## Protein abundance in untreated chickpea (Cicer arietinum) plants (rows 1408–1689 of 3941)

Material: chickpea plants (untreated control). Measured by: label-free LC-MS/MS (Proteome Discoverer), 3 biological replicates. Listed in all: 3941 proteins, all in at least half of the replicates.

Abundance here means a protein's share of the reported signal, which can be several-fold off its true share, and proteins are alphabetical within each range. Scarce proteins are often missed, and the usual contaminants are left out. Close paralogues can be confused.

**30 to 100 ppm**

| Gene | Protein |
| --- | --- |
| A0A076KWH5 | Chitinase |
| accD | Acetyl-coenzyme A carboxylase carboxyl transferase subunit beta, chloroplastic |
| LOC101488253 | ATP-dependent Clp protease ATP-binding subunit CLPT2, chloroplastic |
| LOC101488360 | methylesterase 1-like |
| LOC101488411 | Methionine aminopeptidase 2 |
| LOC101488520 | peroxisome biogenesis protein 22 |
| LOC101488579 | Lactase |
| LOC101488628 | probable prefoldin subunit 5 |
| LOC101488639 | Uncharacterized protein LOC101488639 |
| LOC101488707 | upstream activation factor subunit UAF30 |
| LOC101488830 | Uncharacterized protein LOC101488830 |
| LOC101489047 | putative 3,4-dihydroxy-2-butanone kinase isoform X1 |
| LOC101489124 | Signal peptidase I |
| LOC101489338 | Uncharacterized protein At4g28440 |
| LOC101489414 | Anthranilate synthase |
| LOC101489485 | protein SGT1 homolog A |
| LOC101489534 | 40S ribosomal protein S5-like |
| LOC101489637 | phosphoglycerate mutase-like protein 1 isoform X1 |
| LOC101489669 | tubulin--tyrosine ligase-like protein 12 isoform X2 |
| LOC101489689 | Pectinesterase |
| LOC101489829 | copper transport protein ATX1-like |
| LOC101489832 | short-chain dehydrogenase TIC 32, chloroplastic |
| LOC101489856 | NADH dehydrogenase [ubiquinone] iron-sulfur protein 6, mitochondrial |
| LOC101489926 | probable acetyltransferase NATA1-like |
| LOC101490099 | eukaryotic initiation factor 4A-10-like |
| LOC101490170 | Uncharacterized protein LOC101490170 |
| LOC101490211 | pentatricopeptide repeat-containing protein At2g37230 |
| LOC101490226 | Pyridoxal kinase |
| LOC101490453 | NEDD8-conjugating enzyme Ubc12 |
| LOC101490509 | SEC12-like protein 2 |
| LOC101490590 | ribulose-1,5 bisphosphate carboxylase/oxygenase large subunit N-methyltransferase, chloroplastic |
| LOC101490610 | UTP--glucose-1-phosphate uridylyltransferase-like |
| LOC101490622 | Delta-1-pyrroline-5-carboxylate synthase |
| LOC101490642 | fasciclin-like arabinogalactan protein 12 |
| LOC101490687 | phosphoglycolate phosphatase 1B, chloroplastic-like |
| LOC101490711 | Methionyl-tRNA synthetase |
| LOC101490902 | 2-methyl-6-phytyl-1,4-hydroquinone methyltransferase, chloroplastic |
| LOC101491097 | protein EARLY RESPONSIVE TO DEHYDRATION 15-like |
| LOC101491135 | Uncharacterized protein LOC101491135 isoform X1 |
| LOC101491265 | DNA helicase |
| LOC101491328 | Peptidyl-prolyl cis-trans isomerase |
| LOC101491494 | thioredoxin H2 |
| LOC101491511 | Cystathionine gamma-synthase |
| LOC101491644 | drought-responsive protein |
| LOC101491704 | AP-2 complex subunit alpha |
| LOC101491850 | protein HLB1 |
| LOC101492220 | Lipoxygenase |
| LOC101492532 | 50S ribosomal protein L21, chloroplastic |
| LOC101492650 | protein IQ-DOMAIN 32 |
| LOC101492713 | 2-alkenal reductase (NADP(+)-dependent)-like |
| LOC101492820 | Uncharacterized protein LOC101492820 |
| LOC101492904 | early nodulin-like protein 1 |
| LOC101492944 | 60S ribosomal protein L26-2-like |
| LOC101493062 | Phenylalanine ammonia-lyase |
| LOC101493107 | calcium-dependent protein kinase SK5 |
| LOC101493122 | nuclear pore complex protein NUP50A-like |
| LOC101493213 | 28S ribosomal protein S29, mitochondrial |
| LOC101493237 | Signal sequence receptor subunit alpha |
| LOC101493259 | spermidine synthase 2 |
| LOC101493551 | Electron transfer flavoprotein subunit alpha |
| LOC101493618 | NPL4-like protein 1 |
| LOC101493781 | 4a-hydroxytetrahydrobiopterin dehydratase |
| LOC101494066 | Uncharacterized protein LOC101494066 isoform X1 |
| LOC101494110 | Uncharacterized protein LOC101494110 |
| LOC101494209 | monothiol glutaredoxin-S15, mitochondrial |
| LOC101494288 | Uncharacterized protein LOC101494288 |
| LOC101494294 | Peptide-methionine (R)-S-oxide reductase |
| LOC101494370 | protein disulfide-isomerase 5-2 |
| LOC101494489 | Xylulose kinase |
| LOC101494620 | ATP-dependent Clp protease proteolytic subunit |
| LOC101494818 | ubiquitin fusion degradation protein 1 homolog |
| LOC101494820 | protein CELLULOSE SYNTHASE INTERACTIVE 1 |
| LOC101495139 | Eukaryotic translation initiation factor 3 subunit B |
| LOC101495166 | beta-D-xylosidase 1 |
| LOC101495267 | xanthine dehydrogenase 1-like |
| LOC101495298 | phosphoinositide phosphatase SAC7 |
| LOC101495466 | Aspartokinase |
| LOC101495565 | 60S ribosomal protein L31 |
| LOC101495566 | Uncharacterized protein LOC101495566 |
| LOC101495618 | protein CDI |
| LOC101495619 | putative aquaporin PIP-type 7a |
| LOC101495656 | Beta-hexosaminidase |
| LOC101496221 | multiple RNA-binding domain-containing protein 1 |
| LOC101496323 | (1->3)-beta-glucan endohydrolase |
| LOC101496470 | GDSL esterase/lipase At5g62930 |
| LOC101496520 | Co-chaperone protein p23 |
| LOC101496550 | blue copper protein-like |
| LOC101496617 | eukaryotic translation initiation factor 5-like |
| LOC101496735 | Uncharacterized protein LOC101496735 |
| LOC101496747 | Prefoldin subunit 4 |
| LOC101496797 | NADPH--cytochrome P450 reductase |
| LOC101496855 | ATP-dependent Clp protease proteolytic subunit |
| LOC101496857 | Phosphoenolpyruvate carboxylase |
| LOC101496865 | Selenoprotein O |
| LOC101497037 | K(+) efflux antiporter 2, chloroplastic-like |
| LOC101497096 | Uncharacterized protein LOC101497096 |
| LOC101497183 | ras-related protein RABC2a-like |
| LOC101497377 | Polynucleotide phosphorylase 1 |
| LOC101497389 | 22.7 kDa class IV heat shock protein |
| LOC101497543 | 14 kDa zinc-binding protein |
| LOC101497578 | Phosphoacetylglucosamine mutase |
| LOC101497715 | histone deacetylase HDT1 |
| LOC101497841 | methylcrotonoyl-CoA carboxylase subunit alpha, mitochondrial isoform X1 |
| LOC101497904 | cinnamoyl-CoA reductase 1 |
| LOC101498060 | 50S ribosomal protein L15, chloroplastic |
| LOC101498091 | Uncharacterized protein LOC101498091 |
| LOC101498145 | ATP-dependent Clp protease proteolytic subunit |
| LOC101498243 | desiccation protectant protein Lea14 homolog isoform X1 |
| LOC101498324 | cytochrome c oxidase subunit 6a, mitochondrial |
| LOC101498427 | DNA-binding protein DDB_G0278111 |
| LOC101498833 | multiple organellar RNA editing factor 2, chloroplastic-like |
| LOC101499117 | mannose-1-phosphate guanyltransferase alpha |
| LOC101499385 | Phosphoinositide phospholipase C |
| LOC101499515 | Uncharacterized protein LOC101499515 |
| LOC101499532 | ribulose-1,5 bisphosphate carboxylase/oxygenase large subunit N-methyltransferase, chloroplastic isoform X1 |
| LOC101499690 | enhancer of mRNA-decapping protein 4 |
| LOC101499806 | probable alpha,alpha-trehalose-phosphate synthase |
| LOC101499840 | RNA-binding protein Y14 |
| LOC101499881 | syntaxin-71-like |
| LOC101500009 | Uncharacterized protein LOC101500009 isoform X1 |
| LOC101500127 | YTH domain-containing protein ECT4 isoform X1 |
| LOC101500379 | stem-specific protein TSJT1 |
| LOC101500385 | VAMP-like protein YKT61 |
| LOC101500414 | FT-interacting protein 7-like |
| LOC101500518 | acyl-CoA-binding domain-containing protein 4 |
| LOC101500588 | D-amino-acid transaminase, chloroplastic-like |
| LOC101500686 | DNA replication licensing factor MCM2 |
| LOC101500783 | photosystem II repair protein PSB27-H1, chloroplastic |
| LOC101500810 | TOM1-like protein 1 |
| LOC101500917 | 40S ribosomal protein S26 |
| LOC101500935 | Diaminopimelate epimerase |
| LOC101500972 | Protein arginine N-methyltransferase |
| LOC101500986 | Uncharacterized protein LOC101500986 isoform X1 |
| LOC101501016 | probable inactive purple acid phosphatase 29-like isoform X1 |
| LOC101501123 | GDSL esterase/lipase At3g27950 isoform X2 |
| LOC101501324 | U2 small nuclear ribonucleoprotein A' |
| LOC101501326 | probable ubiquitin conjugation factor E4 |
| LOC101501352 | rhodanese-like domain-containing protein 9, chloroplastic |
| LOC101501354 | Histidine--tRNA ligase |
| LOC101501449 | Endoplasmic reticulum transmembrane protein |
| LOC101501502 | Uncharacterized protein LOC101501502 |
| LOC101501587 | plastid-lipid-associated protein 6, chloroplastic |
| LOC101501689 | (1->3)-beta-glucan endohydrolase |
| LOC101501699 | Uncharacterized protein LOC101501699 isoform X1 |
| LOC101501703 | Prolyl-tRNA synthetase |
| LOC101501733 | protein RETICULATA-RELATED 1, chloroplastic |
| LOC101501882 | outer envelope pore protein 16-3, chloroplastic/mitochondrial |
| LOC101502031 | NAD(P)H-hydrate epimerase |
| LOC101502042 | berberine bridge enzyme-like 13 |
| LOC101502047 | nucleolin 2 isoform X2 |
| LOC101502162 | Non-specific lipid-transfer protein |
| LOC101502283 | serine/threonine-protein kinase 16 |
| LOC101502390 | protein LlR18B-like isoform X1 |
| LOC101502438 | Uncharacterized protein LOC101502438 |
| LOC101502456 | Polyadenylate-binding protein |
| LOC101502583 | dormancy-associated protein 1-like |
| LOC101502752 | Pyruvate dehydrogenase E1 component subunit alpha |
| LOC101502778 | glucomannan 4-beta-mannosyltransferase 2 |
| LOC101502849 | Carbonic anhydrase |
| LOC101503106 | PRA1 family protein |
| LOC101503115 | Translation machinery-associated protein 22 |
| LOC101503341 | glucuronokinase 1 |
| LOC101503432 | macrophage migration inhibitory factor homolog isoform X1 |
| LOC101503606 | glycine-rich cell wall structural protein isoform X2 |
| LOC101503713 | Beta-glucosidase |
| LOC101503902 | pentatricopeptide repeat-containing protein At1g26460, mitochondrial |
| LOC101503910 | Protein-methionine-S-oxide reductase |
| LOC101503974 | fatty acid amide hydrolase isoform X1 |
| LOC101504136 | DNA gyrase subunit B |
| LOC101504326 | Histone acetyltransferase |
| LOC101504434 | chaperone protein dnaJ 10 |
| LOC101504443 | Ubiquitinyl hydrolase 1 |
| LOC101504705 | Asparagine synthetase [glutamine-hydrolyzing] |
| LOC101504713 | methylcrotonoyl-CoA carboxylase beta chain, mitochondrial isoform X1 |
| LOC101504736 | NADH dehydrogenase [ubiquinone] iron-sulfur protein 4, mitochondrial |
| LOC101504938 | actin-depolymerizing factor 1-like |
| LOC101504940 | GTP cyclohydrolase II |
| LOC101505044 | isovaleryl-CoA dehydrogenase, mitochondrial |
| LOC101505137 | UDP-sugar pyrophospharylase |
| LOC101505349 | probable 26S proteasome non-ATPase regulatory subunit 3 |
| LOC101505553 | sorting and assembly machinery component 50 homolog B-like |
| LOC101505607 | Carboxypeptidase |
| LOC101505762 | actin-related protein 4 isoform X1 |
| LOC101505900 | nuclear transport factor 2B-like |
| LOC101505913 | 30S ribosomal protein S10, chloroplastic |
| LOC101506225 | ABC transporter C family member 2-like |
| LOC101506240 | alpha-glucan water dikinase, chloroplastic isoform X2 |
| LOC101506609 | Uncharacterized protein LOC101506609 |
| LOC101506635 | peroxisomal multifunctional enzyme type 2 |
| LOC101506639 | RuvB-like helicase |
| LOC101506980 | aminoacyl tRNA synthase complex-interacting multifunctional protein 1 isoform X2 |
| LOC101507016 | Uncharacterized protein LOC101507016 |
| LOC101507066 | non-specific serine/threonine protein kinase |
| LOC101507109 | 60S ribosomal protein L27 |
| LOC101507216 | PHD finger protein ALFIN-LIKE 1-like |
| LOC101507423 | SUMO-activating enzyme subunit 1A-like |
| LOC101507510 | Complex I-B22 |
| LOC101507535 | DEAD-box ATP-dependent RNA helicase 20 |
| LOC101507537 | glutamyl-tRNA reductase-binding protein, chloroplastic |
| LOC101507795 | zinc finger BED domain-containing protein DAYSLEEPER-like |
| LOC101508059 | Acid phosphatase |
| LOC101508061 | Proline iminopeptidase |
| LOC101508155 | caffeoyl-CoA O-methyltransferase |
| LOC101508610 | mitotic checkpoint protein BUB3.3-like |
| LOC101508759 | Uncharacterized protein LOC101508759 |
| LOC101508802 | stem-specific protein TSJT1 |
| LOC101508825 | Vacuolar protein sorting-associated protein 35 |
| LOC101509046 | Inorganic diphosphatase |
| LOC101509146 | Acyl-coenzyme A oxidase |
| LOC101509158 | Eukaryotic translation initiation factor 3 subunit I |
| LOC101509214 | patellin-4 |
| LOC101509277 | cryptochrome-1-like |
| LOC101509309 | Glutamyl-tRNA(Gln) amidotransferase subunit A, chloroplastic/mitochondrial |
| LOC101509447 | 2-alkenal reductase (NADP(+)-dependent)-like isoform X1 |
| LOC101509691 | mitochondrial import inner membrane translocase subunit TIM50 |
| LOC101510003 | 40S ribosomal protein S19-3 |
| LOC101510062 | protein GPR107 |
| LOC101510076 | Prohibitin |
| LOC101510079 | probable pectin methylesterase CGR3 |
| LOC101510088 | serine/threonine-protein phosphatase 6 regulatory subunit 3-like isoform X1 |
| LOC101510204 | Uncharacterized protein LOC101510204 |
| LOC101510210 | alcohol dehydrogenase-like 7 isoform X1 |
| LOC101510254 | aquaporin TIP2-1-like |
| LOC101510281 | DEAD-box ATP-dependent RNA helicase 52C-like |
| LOC101510288 | Phosphoenolpyruvate carboxylase |
| LOC101510491 | defensin-like protein 1 isoform X1 |
| LOC101510492 | Reticulon-like protein |
| LOC101510840 | photosystem I reaction center subunit VI-2, chloroplastic |
| LOC101510937 | Aldehyde dehydrogenase |
| LOC101511115 | protein argonaute 1 |
| LOC101511157 | Shikimate dehydrogenase |
| LOC101511834 | CBS domain-containing protein CBSX1, chloroplastic |
| LOC101511864 | probable serine/threonine protein phosphatase 2A regulatory subunit B''delta |
| LOC101511916 | nodulin-13-like isoform X1 |
| LOC101511923 | Amine oxidase |
| LOC101511948 | thioredoxin F-type, chloroplastic-like |
| LOC101512071 | Threonine dehydratase |
| LOC101512110 | ras-related protein Rab11C |
| LOC101512229 | Pyruvate kinase |
| LOC101512346 | Uncharacterized protein LOC101512346 |
| LOC101512685 | Serine/threonine-protein phosphatase |
| LOC101512722 | albumin-2-like |
| LOC101512740 | Polyadenylate-binding protein |
| LOC101512819 | ATP-dependent 6-phosphofructokinase |
| LOC101513071 | probable 3-hydroxyisobutyrate dehydrogenase-like 1, mitochondrial |
| LOC101513090 | malonyl-coenzyme A:anthocyanin 3-O-glucoside-6''-O-malonyltransferase-like |
| LOC101513204 | V-type proton ATPase subunit D |
| LOC101513427 | binding partner of ACD11 1 |
| LOC101513497 | Chitinase |
| LOC101513577 | 13-hydroxylupanine O-tigloyltransferase-like |
| LOC101513652 | GDSL esterase/lipase LTL1-like |
| LOC101513796 | probable prefoldin subunit 2 |
| LOC101513851 | Isocitrate lyase |
| LOC101513951 | Acetolactate synthase |
| LOC101514303 | Ribonucloprotein |
| LOC101514402 | altered inheritance of mitochondria protein 32 |
| LOC101514471 | calcineurin B-like protein 3 |
| LOC101514543 | Chalcone synthase |
| LOC101514929 | putative D-cysteine desulfhydrase 1, mitochondrial |
| LOC101515031 | heterodimeric geranylgeranyl pyrophosphate synthase small subunit, chloroplastic isoform X1 |
| LOC101515155 | Isoleucyl-tRNA synthetase |
| LOC101515171 | Coatomer subunit zeta |
| LOC101515174 | Ribonuclease T(2) |
| LOC101515210 | Photosystem II reaction center Psb28 protein |
| LOC101515238 | protein EMBRYO DEFECTIVE 514-like |
| LOC101515328 | Uncharacterized protein LOC101515328 |
| LOC101515362 | hsp70 nucleotide exchange factor fes1-like isoform X1 |
| LOC101515501 | Phenylalanyl-tRNA synthetase |
| LOC101515532 | protein BOLA4, chloroplastic/mitochondrial |
| LOC101515558 | Aldehyde dehydrogenase |
| LOC101515595 | probable nucleolar protein 5-1 |
| LOC101515723 | vesicle transport v-SNARE 12 |
| LOC105851121 | Component of oligomeric Golgi complex 4 |
| LOC105851783 | probable glutathione S-transferase |
| LOC113783892 | probable glutathione S-transferase |
| LOC113784809 | DNA-directed RNA polymerase |
| ndhH | NAD(P)H-quinone oxidoreductase subunit H, chloroplastic |
| rps15 | Small ribosomal subunit protein uS15c |
| RPS5 | 40S ribosomal protein S5 |
| rps7 | 30S ribosomal protein S7, chloroplastic |
| UGT72B17 | Glycosyltransferase |
| UGT73P7 | UDP-glycosyltransferase |